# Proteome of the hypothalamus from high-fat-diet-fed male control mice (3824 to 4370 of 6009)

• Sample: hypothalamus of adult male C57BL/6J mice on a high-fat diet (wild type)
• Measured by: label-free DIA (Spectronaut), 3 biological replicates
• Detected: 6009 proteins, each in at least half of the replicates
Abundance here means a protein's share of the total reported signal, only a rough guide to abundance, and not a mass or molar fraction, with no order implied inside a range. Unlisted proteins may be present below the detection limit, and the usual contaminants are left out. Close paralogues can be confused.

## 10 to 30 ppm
• Aaas
• Aagab
• Aamp
• Aasdhppt
• Abcb10
• Abcb1a
• Abcb9
• Abcc2
• Abcg2
• Abraxas2
• Adcy8
• Adgrb1
• Aldh16a1
• Alpl
• Anapc4
• Ankrd50
• Apoc3
• Apool
• Aqp1
• Arhgef6
• Arid1b
• Arih2
• Armc10
• Arvcf
• Arvcf
• Atg3
• Atl3
• Atp2b2
• B2m
• Bbs1
• Bbs7
• Bex2
• Bltp1
• Bltp2
• Brcc3
• Brox
• Cacna1b
• Cad
• Cald1
• Camkmt
• Carmil1
• Ccdc51
• Ccdc88a
• Ccdc9
• Ccdc91
• Ccsap
• Cd36
• Cdc16
• Cdc42ep4
• Cds1
• Cfdp1
• Chchd5
• Chmp2b
• Chmp6
• Cnot3
• Cntn3
• Coa6
• Cog6
• Cog7
• Col6a5
• Coq3
• Coq8a
• Coro7
• Cox7a1
• Cpeb3
• Cpeb4
• Cpne5
• Cpsf7
• Cr1l
• Csad
• Csmd3
• Ctsf
• Custos
• Cyld
• Cyp4x1
• Cyth1
• Dagla
• Dars2
• Dcun1d3
• Depdc5
• Dhps
• Disp2
• Dnajc16
• Dpp7
• Dus3l
• Efr3a
• Eif2s3y
• Eif5
• Elp5
• Emc1
• Emc3
• Eml4
• Endou
• Enpep
• Enpp4
• Enpp5
• Entpd6
• Epb41
• Eps8
• Erc1
• Ero1a
• Fads1
• Faim
• Fam234a
• Fau
• Fbxo6
• Fcsk
• Fez1
• Flnb
• Fmo1
• Fnbp1l
• Frs2
• Fto
• Fzd2
• Gale
• Galnt16
• Gatad2b
• Gatb
• Gbf1
• Gca
• Glb1
• Gmppa
• Golga3
• Golph3
• Gopc
• Gprasp1
• Gprin3
• Gramd1b
• Grin1
• Grk3
• Grm4
• Grsf1
• Gulo
• Gusb
• Hdac4
• Hecw1
• Hmbs
• Hnmt
• Hnrnpa0
• Hnrnph2
• Hrg
• Hs1bp3
• Hspbp1
• Igha
• Igkv1-110
• Insyn2a
• Ints5
• Ip6k1
• Ipo9
• Itgb1
• Itih4
• Itih5
• Itpka
• Jakmip1
• Jakmip2
• Jmy
• Jup
• Katnb1
• Kcna4
• Kcnab1
• Kcnb1
• Kcnip4
• Khdrbs2
• Klc4
• Lamp2
• Larp7
• Ldhd
• Lgals3bp
• Lhpp
• Lias
• Limd2
• Lmf1
• Lmtk2
• Lrfn3
• Lrp1b
• Lrsam1
• Lsm14b
• Luzp1
• Lysmd1
• M6pr
• Macrod1
• Man2b2
• Map3k4
• Mapk8ip1
• Marchf5
• Marcksl1
• Mars2
• Mboat2
• Mfge8
• MGI:1920717
• Mipep
• Mlf1
• Mprip
• Mrpl2
• Mrpl32
• Mrpl38
• Mrpl46
• Mrpl53
• Mrps30
• Mtap
• Mycbp2
• Myh1
• Myh11
• Myo1c
• Naa38
• Nck1
• Nemf
• Nlgn1
• Nmnat3
• Ntpcr
• Nup205
• Nup62
• Oxsm
• Papss1
• Pard3
• Parp1
• Pbxip1
• Pdcd4
• Pgbd5
• Pggt1b
• Phkg2
• Pik3c2a
• Pja2
• Pld2
• Plgrkt
• Plxnd1
• Podxl2
• Polr2a
• Pon1
• Ppil3
• Ppm1l
• Ppp1r3f
• Ppp1r8
• Ppwd1
• Prcc
• Prickle2
• Prkag2
• Prodh
• Prpf31
• Prrc1
• Psmd10
• Psmg1
• Ptar1
• Ptbp3
• Ptgr2
• Ptpn12
• Ptpn9
• Ptpre
• Ptprg
• Ptprt
• Ptrh2
• Pum2
• Ralbp1
• Raly
• Rasal2
• Rbm12
• Rbm3
• Reep5
• Rhpn2
• Rictor
• Rims3
• Rnf126
• Rnf170
• Rnf31
• Robo1
• Rpap3
• Rpl37
• Rprd1a
• Rps6ka5
• Rptor
• Rrm2b
• Rsph9
• Sart1
• Scaf4
• Scfd1
• Scpep1
• Sdsl
• Sec11a
• Sephs2
• Serac1
• Serinc3
• Serpinb9
• Serpinf2
• Sestd1
• Sf3a1
• Sf3b5
• Sgsm2
• Sh2b1
• Slain1
• Slc22a23
• Slc22a4
• Slc25a13
• Slk
• Snrnp200
• Snrnp40
• Snrpb2
• Snw1
• Snx32
• Sorbs3
• Spty2d1
• Srp14
• Srxn1
• Stard3nl
• Stim2
• Stk11
• Stk4
• Stom
• Supt16h
• Synpo
• Syt10
• Syt13
• Tars2
• Tatdn1
• Tbl1x
• Tbl3
• Tecpr2
• Terf2
• Tex2
• Tgfbrap1
• Thsd7a
• Thumpd3
• Timm21
• Tmcc3
• Tmem132e
• Tmem135
• Tmem259
• Tmem63b
• Tmem87a
• Tns1
• Top2b
• Tram1
• Trappc13
• Trappc14
• Trappc5
• Txndc15
• Uap1
• Ube2g2
• Ube3b
• Unc13c
• Uqcc1
• Use1
• Vac14
• Vars2
• Vip
• Vma22
• Vps13d
• Vps26c
• Vps33b
• Vps36
• Vps52
• Washc3
• Wbp11
• Wdr43
• Wdr6
• Wrnip1
• Xpnpep3
• Yy1
• Zdbf2
• Zdhhc17
• Zfr2
• Zmpste24
• Znf330

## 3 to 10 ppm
• 5031439G07Rik
• Abhd17a
• Acat3
• Adcy1
• Adcy3
• Adgrl2
• Adprs
• Akr1b10
• Als2
• Ambp
• Apba2
• Arhgef1
• Arhgef17
• Atg2b
• Atpaf2
• B3glct
• B9d1
• Bltp3b
• Btd
• Ca10
• Cacna1c
• Cacnb4
• Casp3
• Cbfb
• Cdk11b
• Cdk17
• Chpt1
• Cntn6
• Cog5
• Cox20
• Cpm
• Cpne9
• Csnk1g3
• Ctnnbl1
• Ctsl
• Cyp2j6
• Cyp2s1
• Ddx20
• Dennd4b
• Dennd5b
• Dlgap2
• Dnajc2
• Dock9
• Dpp8
• Dus2
• Edc4
• Egfr
• Eif4ebp2
• Eif4g3
• Eif6
• Elapor2
• Elmo2
• Elmod1
• Ephb6
• Erbin
• F11r
• Fam98c
• Fcgrt
• Fig4
• Gfm2
• Gfra1
• Gja1
• Golga1
• Golga2
• Gpcpd1
• Gria3
• Grin2a
• Grk6
• Grn
• Gtf2f2
• Hbs1l
• Hdac2
• Hddc3
• Heca
• Hexd
• Hmgb3
• Htatip2
• Hycc1
• Il1rap
• Inf2
• Irf2bpl
• Irgm1
• Isca1
• Itpk1
• Josd2
• Kcnt1
• Kif5a
• Lars2
• Lmbrd2
• Lrrc8c
• Ltn1
• Magi3
• MGI:2385132
• Mgrn1
• Mogs
• Mospd1
• Mospd2
• Mrpl33
• Mrpl4
• Mrpl42
• Mrps26
• N4bp1
• Nck2
• Ndfip1
• Ndufaf5
• Nelfb
• Nf2
• Noct
• Nsmf
• Ntmt1
• Nup50
• Ogfod2
• Osbpl6
• Pak5
• Pawr
• Pcif1
• Pdcl
• Pdcl3
• Pde8b
• Pdlim4
• Pelp1
• Pex5l
• Phax
• Pisd
• Pitpnm2
• Plekho2
• Plxna2
• Pnkd
• Polr2c
• Polr2i
• Prkab1
• Pycard
• Rabgap1l
• Rabggtb
• Rbks
• Renbp
• Reps2
• Rin1
• Rnf25
• Rsc1a1
• Rsl1d1
• Sbno1
• Scrn2
• Sdcbp
• Sec16a
• Serping1
• Serpinh1
• Shtn1
• Smarcd1
• Smim12
• Smpd4
• Snx16
• Sod3
• Sorcs1
• Srpk1
• Ssh2
• Stk16
• Svop
• Sytl4
• Tcaf1
• Tex264
• Tfip11
• Them6
• Thnsl2
• Tiam1
• Tmco1
• Tmed2
• Tpd52l1
• Ttc9b
• Tubg2
• Ubac2
• Ubap2l
• Ube2g1
• Ufl1
• Umps
• Unc5b
• Vkorc1l1
• Vldlr
• Vps39
• Wars2
• Wdr20
• Wnk3
• Xrcc5
• Zfp37
• Zfpl1